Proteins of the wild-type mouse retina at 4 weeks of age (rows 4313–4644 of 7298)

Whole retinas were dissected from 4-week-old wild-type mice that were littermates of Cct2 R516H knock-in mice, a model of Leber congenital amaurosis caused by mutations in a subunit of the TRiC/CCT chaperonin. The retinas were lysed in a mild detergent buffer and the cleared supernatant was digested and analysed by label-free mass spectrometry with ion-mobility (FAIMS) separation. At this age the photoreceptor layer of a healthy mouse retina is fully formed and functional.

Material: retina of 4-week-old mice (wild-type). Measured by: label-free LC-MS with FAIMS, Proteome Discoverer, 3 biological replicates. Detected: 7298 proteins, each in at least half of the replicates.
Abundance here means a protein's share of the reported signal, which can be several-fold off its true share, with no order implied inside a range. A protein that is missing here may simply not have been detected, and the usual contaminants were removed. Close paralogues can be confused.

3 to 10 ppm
Abcd4 Lysosomal cobalamin transporter ABCD4
Abcg1 ATP-binding cassette sub-family G member 1
Abl2 Tyrosine-protein kinase ABL2
Actr5 Actin-related protein 5
Adcy5 Adenylate cyclase type 5
Adgrb1 Adhesion G protein-coupled receptor B1
Agap2 Arf-GAP with GTPase, ANK repeat and PH domain-containing protein 2
Aldh1l2 Mitochondrial 10-formyltetrahydrofolate dehydrogenase
Alg6 Dolichyl pyrophosphate Man9GlcNAc2 alpha-1,3-glucosyltransferase
Alx4 Homeobox protein aristaless-like 4
Ano6 Anoctamin-6
Ap4b1 AP-4 complex subunit beta-1
Apoe Apolipoprotein E
Appbp2 Amyloid protein-binding protein 2
Arhgap17 Rho GTPase-activating protein 17
Arid4b AT-rich interactive domain-containing protein 4B
Arl2 ADP-ribosylation factor-like protein 2
Ascc1 Activating signal cointegrator 1 complex subunit 1
Ascc3 Activating signal cointegrator 1 complex subunit 3
Atm Serine-protein kinase ATM
Atr Serine/threonine-protein kinase ATR
B3galt6 Beta-1,3-galactosyltransferase 6
B9d1 B9 domain-containing protein 1
Begain Brain-enriched guanylate kinase-associated protein
Bnip3 BCL2/adenovirus E1B 19 kDa protein-interacting protein 3
Borcs6 BLOC-1-related complex subunit 6
Brix1 Ribosome biogenesis protein BRX1 homolog
C2cd4c C2 calcium-dependent domain-containing protein 4C
Cacna1a Voltage-dependent P/Q-type calcium channel subunit alpha-1A
Cacng4 Voltage-dependent calcium channel gamma-4 subunit
Camta1 Calmodulin-binding transcription activator 1
Casp6 Caspase-6
Ccdc88b Coiled-coil domain-containing protein 88B
Cdip1 Cell death-inducing p53-target protein 1
Cdkal1 Threonylcarbamoyladenosine tRNA methylthiotransferase
Cdr2 Cerebellar degeneration-related protein 2
Cfap418 Cilia- and flagella-associated protein 418
Chka Choline kinase alpha
Ciapin1 Anamorsin
Clic6 Chloride intracellular channel protein 6
Clk3 Dual specificity protein kinase CLK3
Clpp ATP-dependent Clp protease proteolytic subunit, mitochondrial
Cnot7 CCR4-NOT transcription complex subunit 7
Cobl Protein cordon-bleu
Commd2 COMM domain-containing protein 2
Crtc3 CREB-regulated transcription coactivator 3
Cryga Gamma-crystallin A
Cyb5r4 Cytochrome b5 reductase 4
Cyth1 Cytohesin-1
Dagla Diacylglycerol lipase-alpha
Dap3 Small ribosomal subunit protein mS29
Dcaf6 DDB1- and CUL4-associated factor 6
Dcp1a mRNA-decapping enzyme 1A
Ddhd2 Triacylglycerol hydrolase DDHD2
Ddr1 Epithelial discoidin domain-containing receptor 1
Ddx18 ATP-dependent RNA helicase DDX18
Ddx56 Probable ATP-dependent RNA helicase DDX56
Degs1 Sphingolipid delta(4)-desaturase DES1
Dennd4c DENN domain-containing protein 4C
Dennd6a Protein DENND6A
Dgkq Diacylglycerol kinase theta
Dlgap1 Disks large-associated protein 1
Dlgap3 Disks large-associated protein 3
Dnajb12 DnaJ homolog subfamily B member 12
Dpagt1 UDP-N-acetylglucosamine--dolichyl-phosphate N-acetylglucosaminephosphotransferase
Dpp7 Dipeptidyl peptidase 2
Dpyd Dihydropyrimidine dehydrogenase [NADP(+)]
Dzip3 E3 ubiquitin-protein ligase DZIP3
Eef1b Elongation factor 1-beta
Ehd2 EH domain-containing protein 2
Ehmt2 Histone-lysine N-methyltransferase EHMT2
Eif3k Eukaryotic translation initiation factor 3 subunit K
Elmod1 ELMO domain-containing protein 1
Elp6 Elongator complex protein 6
Emsy BRCA2-interacting transcriptional repressor EMSY
Eno3 Beta-enolase
Epm2a Laforin
Exosc1 Exosome complex component CSL4
Fam193a Protein FAM193A
Fam20b Glycosaminoglycan xylosylkinase
Fbxo7 F-box only protein 7
Foxk2 Forkhead box protein K2
Frmd4b FERM domain-containing protein 4B
Gabarapl2 Gamma-aminobutyric acid receptor-associated protein-like 2
Gabpb1 GA-binding protein subunit beta-1
Galnt4 Polypeptide N-acetylgalactosaminyltransferase 4
Gar1 H/ACA ribonucleoprotein complex subunit 1
Garem1 GRB2-associated and regulator of MAPK protein
Gclm Glutamate--cysteine ligase regulatory subunit
Gfm2 Ribosome-releasing factor 2, mitochondrial
Ghdc GH3 domain-containing protein
Gla Alpha-galactosidase A
Glra3 Glycine receptor subunit alpha-3
Gnai3 Guanine nucleotide-binding protein G(i) subunit alpha-3
Gng3 Guanine nucleotide-binding protein G(I)/G(S)/G(O) subunit gamma-3
Golm2 Protein GOLM2
Golph3 Golgi phosphoprotein 3
Gosr1 Golgi SNAP receptor complex member 1
Gps2 G protein pathway suppressor 2
Gria1 Glutamate receptor 1
Grin1 Glutamate receptor ionotropic, NMDA 1
Grsf1 G-rich sequence factor 1
Guf1 Translation factor Guf1, mitochondrial
Gulp1 PTB domain-containing engulfment adapter protein 1
H2ac20 Histone H2A type 2-C
Hacd2 Very-long-chain (3R)-3-hydroxyacyl-CoA dehydratase 2
Hdhd5 Haloacid dehalogenase-like hydrolase domain-containing 5
Heatr6 HEAT repeat-containing protein 6
Helb DNA helicase B
Hepacam Hepatic and glial cell adhesion molecule
Hexa Beta-hexosaminidase subunit alpha
Hint3 Adenosine 5'-monophosphoramidase HINT3
Hspa12b Heat shock 70 kDa protein 12B
Iap IgE-binding protein
Ift25 Intraflagellar transport protein 25 homolog
Ift57 Intraflagellar transport protein 57 homolog
Ift74 Intraflagellar transport protein 74 homolog
Il6st Interleukin-6 receptor subunit beta
Ildr2 Immunoglobulin-like domain-containing receptor 2
Inpp5k Inositol polyphosphate 5-phosphatase K
Ints14 Integrator complex subunit 14
Ints5 Integrator complex subunit 5
Ints7 Integrator complex subunit 7
Irf2bp2 Interferon regulatory factor 2-binding protein 2
Isca1 Iron-sulfur cluster assembly 1 homolog, mitochondrial
Itpk1 Inositol-tetrakisphosphate 1-kinase
Kansl3 KAT8 regulatory NSL complex subunit 3
Kat8 Histone acetyltransferase KAT8
Kcnb2 Potassium voltage-gated channel subfamily B member 2
Kcnd2 A-type voltage-gated potassium channel KCND2
Kcnh2 Voltage-gated inwardly rectifying potassium channel KCNH2
Kdm3a Lysine-specific demethylase 3A
Kdm6a Lysine-specific demethylase 6A
Kiaa2013 Uncharacterized protein KIAA2013
Kirrel1 Kin of IRRE-like protein 1
Klhl9 Kelch-like protein 9
Kmt2c Histone-lysine N-methyltransferase 2C
Limch1 LIM and calponin homology domains-containing protein 1
Lin7c Protein lin-7 homolog C
Lrfn2 Leucine-rich repeat and fibronectin type-III domain-containing protein 2
Lrrc4c Leucine-rich repeat-containing protein 4C
Lrrc8c Volume-regulated anion channel subunit LRRC8C
Lsm8 U6 snRNA-associated Sm-like protein LSm8
Lztfl1 Leucine zipper transcription factor-like protein 1
Maco1 Macoilin
Magi2 Membrane-associated guanylate kinase, WW and PDZ domain-containing protein 2
Man1a2 Mannosyl-oligosaccharide 1,2-alpha-mannosidase IB
Man2b1 Lysosomal alpha-mannosidase
Mapk14 Mitogen-activated protein kinase 14
Mapk4 Mitogen-activated protein kinase 4
Mapkapk2 MAP kinase-activated protein kinase 2
Med17 Mediator of RNA polymerase II transcription subunit 17
Mettl26 Methyltransferase-like 26
Mgrn1 E3 ubiquitin-protein ligase MGRN1
Micall1 MICAL-like protein 1
Micos13 MICOS complex subunit MIC13
Minpp1 Multiple inositol polyphosphate phosphatase 1
Mmab Corrinoid adenosyltransferase MMAB
Morc3 MORC family CW-type zinc finger protein 3
Morf4l1 Mortality factor 4-like protein 1
Mrpl15 Large ribosomal subunit protein uL15m
Mrpl3 Large ribosomal subunit protein uL3m
Mrpl38 Large ribosomal subunit protein mL38
Mta3 Metastasis-associated protein MTA3
Mtmr14 Phosphatidylinositol-3,5-bisphosphate 3-phosphatase MTMR14
Mtr Methionine synthase
Mug1 Murinoglobulin-1
Mvb12b Multivesicular body subunit 12B
Mxra7 Matrix-remodeling-associated protein 7
Myh1 Myosin-1
Myo1e Unconventional myosin-Ie
Nat10 RNA cytidine acetyltransferase
Ndufaf2 NADH dehydrogenase [ubiquinone] 1 alpha subcomplex assembly factor 2
Ndufaf3 NADH dehydrogenase [ubiquinone] 1 alpha subcomplex assembly factor 3
Nek4 Serine/threonine-protein kinase Nek4
Nfatc2ip NFATC2-interacting protein
Nlk Serine/threonine-protein kinase NLK
Nlrx1 NLR family member X1
Nol6 Nucleolar protein 6
Nras GTPase NRas
Nudt18 8-oxo-dGDP phosphatase NUDT18
Nudt9 ADP-ribose pyrophosphatase, mitochondrial
Nxf1 Nuclear RNA export factor 1
Nxn Nucleoredoxin
Ormdl1 ORM1-like protein 1
Otx2 Homeobox protein OTX2
Oxsm 3-oxoacyl-[acyl-carrier-protein] synthase, mitochondrial
Pak4 Serine/threonine-protein kinase PAK 4
Pbxip1 Pre-B-cell leukemia transcription factor-interacting protein 1
Pcbd1 Pterin-4-alpha-carbinolamine dehydratase
Pdcd6 Programmed cell death protein 6
Pde2a cGMP-dependent 3',5'-cyclic phosphodiesterase
Pelo Protein pelota homolog
Per1 Period circadian protein homolog 1
Pex16 Peroxisomal membrane protein PEX16
Pggt1b Geranylgeranyl transferase type-1 subunit beta
Pias3 E3 SUMO-protein ligase PIAS3
Pisd Phosphatidylserine decarboxylase proenzyme, mitochondrial
Plcxd3 PI-PLC X domain-containing protein 3
Plekhm2 Pleckstrin homology domain-containing family M member 2
Plxnc1 Plexin-C1
Pmm2 Phosphomannomutase 2
Pnpla7 Patatin-like phospholipase domain-containing protein 7
Polr3b DNA-directed RNA polymerase III subunit RPC2
Polr3c DNA-directed RNA polymerase III subunit RPC3
Pomt1 Protein O-mannosyl-transferase 1
Ppig Peptidyl-prolyl cis-trans isomerase G
Ppm1l Protein phosphatase 1L
Ppp2r2b Serine/threonine-protein phosphatase 2A 55 kDa regulatory subunit B beta isoform
Prpf18 Pre-mRNA-splicing factor 18
Ptcd1 Pentatricopeptide repeat-containing protein 1, mitochondrial
Ptgr3 Prostaglandin reductase-3
Ptpn12 Tyrosine-protein phosphatase non-receptor type 12
Ptprk Receptor-type tyrosine-protein phosphatase kappa
Pts 6-pyruvoyl tetrahydrobiopterin synthase
Q3UE31 Uncharacterized protein KIAA0930 homolog
Q8VE95 UPF0598 protein C8orf82 homolog
Rab33a Ras-related protein Rab-33A
Rab3b Ras-related protein Rab-3B
Rab9a Ras-related protein Rab-9A
Rae1 mRNA export factor
Ralgapa2 Ral GTPase-activating protein subunit alpha-2
Ranbp10 Ran-binding protein 10
Ranbp17 Ran-binding protein 17
Rbbp6 E3 ubiquitin-protein ligase RBBP6
Rfc5 Replication factor C subunit 5
Ric1 Guanine nucleotide exchange factor subunit RIC1
Riox2 Ribosomal oxygenase 2
Rlig1 RNA ligase 1
Rnf157 E3 ubiquitin ligase Rnf157
Rnf2 E3 ubiquitin-protein ligase RING2
Rp2 Protein XRP2
Rpf2 Ribosome production factor 2 homolog
Rpgr X-linked retinitis pigmentosa GTPase regulator
Rps28 Small ribosomal subunit protein eS28
Rras Ras-related protein R-Ras
Rrn3 RNA polymerase I-specific transcription initiation factor RRN3
Rufy2 RUN and FYVE domain-containing protein 2
Sall2 Sal-like protein 2
Scn2b Sodium channel regulatory subunit beta-2
Sdc3 Syndecan-3
Seh1l Nucleoporin SEH1
Sema4a Semaphorin-4A
Serpina1a Alpha-1-antitrypsin 1-1
Serpina3k Serine protease inhibitor A3K
Sf3b4 Splicing factor 3B subunit 4
Sf3b6 Splicing factor 3B subunit 6
Sgta Small glutamine-rich tetratricopeptide repeat-containing protein alpha
Sh3bp4 SH3 domain-binding protein 4
Shank3 SH3 and multiple ankyrin repeat domains protein 3
Sirt1 NAD-dependent protein deacetylase sirtuin-1
Slc23a2 Solute carrier family 23 member 2
Slc25a15 Mitochondrial ornithine transporter 1
Slc25a36 Solute carrier family 25 member 36
Slc38a10 Solute carrier family 38 member 10
Slc41a3 Solute carrier family 41 member 3
Slc6a20b Sodium- and chloride-dependent transporter XTRP3B
Slc6a7 Sodium-dependent proline transporter
Smarcc1 SWI/SNF complex subunit SMARCC1
Snph Syntaphilin
Snrpc U1 small nuclear ribonucleoprotein C
Snu13 NHP2-like protein 1
Snx15 Sorting nexin-15
Snx18 Sorting nexin-18
Snx30 Sorting nexin-30
Sobp Sine oculis-binding protein homolog
Spag7 Sperm-associated antigen 7
Sparcl1 SPARC-like protein 1
Spast Spastin
Spata2 Spermatogenesis-associated protein 2
Spock2 Testican-2
Srsf5 Serine/arginine-rich splicing factor 5
Ssh1 Protein phosphatase Slingshot homolog 1
St3gal4 CMP-N-acetylneuraminate-beta-galactosamide-alpha-2,3-sialyltransferase 4
Stard9 StAR-related lipid transfer protein 9
Stk10 Serine/threonine-protein kinase 10
Stk38 Serine/threonine-protein kinase 38
Stk4 Serine/threonine-protein kinase 4
Ston2 Stonin-2
Stx6 Syntaxin-6
Syne3 Nesprin-3
Taf5 Transcription initiation factor TFIID subunit 5
Taf6l TAF6-like RNA polymerase II p300/CBP-associated factor-associated factor 65 kDa subunit 6L
Tango2 Transport and Golgi organization 2 homolog
Tbc1d10a TBC1 domain family member 10A
Tbc1d5 TBC1 domain family member 5
Tbp TATA-box-binding protein
Tcaf1 TRPM8 channel-associated factor 1
Tcof1 Treacle protein
Tctn1 Tectonic-1
Tes Testin
Tex30 Testis-expressed protein 30
Tgfb2 Transforming growth factor beta-2 proprotein
Thap12 52 kDa repressor of the inhibitor of the protein kinase
Thumpd2 U6 snRNA (guanine-N(2))-methyltransferase THUMPD2
Tmed3 Transmembrane emp24 domain-containing protein 3
Tmed8 Protein TMED8
Tmem106b Transmembrane protein 106B
Tmem120a Transmembrane protein 120A
Tmem129 E3 ubiquitin-protein ligase TM129
Tmem135 Transmembrane protein 135
Tmem143 Transmembrane protein 143
Tmem223 Transmembrane protein 223
Tmem230 Transmembrane protein 230
Tmem9b Transmembrane protein 9B
Tomm22 Mitochondrial import receptor subunit TOM22 homolog
Tox4 TOX high mobility group box family member 4
Traf2 TNF receptor-associated factor 2
Tram1 Translocating chain-associated membrane protein 1
Tst Thiosulfate sulfurtransferase
Ttc38 Tetratricopeptide repeat protein 38
Tuba8 Tubulin alpha-8 chain
Twf2 Twinfilin-2
Txndc9 Thioredoxin domain-containing protein 9
Tyw1 S-adenosyl-L-methionine-dependent tRNA 4-demethylwyosine synthase TYW1
Ubn1 Ubinuclein-1
Ubn2 Ubinuclein-2
Usp33 Ubiquitin carboxyl-terminal hydrolase 33
Vps26c Vacuolar protein sorting-associated protein 26C
Vsx2 Visual system homeobox 2
Wdr45b WD repeat domain phosphoinositide-interacting protein 3
Wdr81 WD repeat-containing protein 81
Wwp2 NEDD4-like E3 ubiquitin-protein ligase WWP2
Yeats4 YEATS domain-containing protein 4
Ythdf2 YTH domain-containing family protein 2
Zc3hc1 Zinc finger C3HC-type protein 1
Zfp62 Zinc finger protein 62
Zfyve26 Zinc finger FYVE domain-containing protein 26
Zmym4 Zinc finger MYM-type protein 4
Znf512 Zinc finger protein 512
Znf598 E3 ubiquitin-protein ligase ZNF598
Zscan26 Zinc finger and SCAN domain-containing protein 26